**Usf1 (Upstream stimulatory factor 1), Rattus norvegicus**

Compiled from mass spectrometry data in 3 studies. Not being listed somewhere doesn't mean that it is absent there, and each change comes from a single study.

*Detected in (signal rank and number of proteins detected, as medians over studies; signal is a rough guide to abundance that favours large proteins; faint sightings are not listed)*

- kidney tubules | no. 3000 of 5900 (1 study)
- heart primordium | no. 4000 of 7200 (1 study)
- glomerulus | no. 3900 of 6200 (1 study)
- primitive heart tube | no. 4800 of 7100 (1 study)
- INS-1E cells | no. 6500 of 10000 (1 study)

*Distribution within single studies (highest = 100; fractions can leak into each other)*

- fractions of INS-1E cells: nucleus 100, membranes 43, whole 23, cytoplasm 6

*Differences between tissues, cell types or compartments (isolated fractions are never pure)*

- Rattus norvegicus INS-1E cells; nucleus vs total lysate: 3.7× higher (n=3)